pckA (Phosphoenolpyruvate carboxykinase (ATP)) in Proteus mirabilis [B4F025]

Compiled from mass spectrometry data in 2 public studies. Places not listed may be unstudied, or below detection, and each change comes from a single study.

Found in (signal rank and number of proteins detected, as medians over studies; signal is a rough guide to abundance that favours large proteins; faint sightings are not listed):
- biofilm (Proteus mirabilis with Escherichia coli) [rank 250 of 5300 (1 study)]
- biofilm (Proteus mirabilis with Escherichia coli with Enterococcus faecalis) [rank 260 of 5700 (1 study)]
- biofilm (Proteus mirabilis with Enterococcus faecalis) [rank 280 of 5000 (1 study)]
- cultured cells [rank 250 of 1700 (1 study)]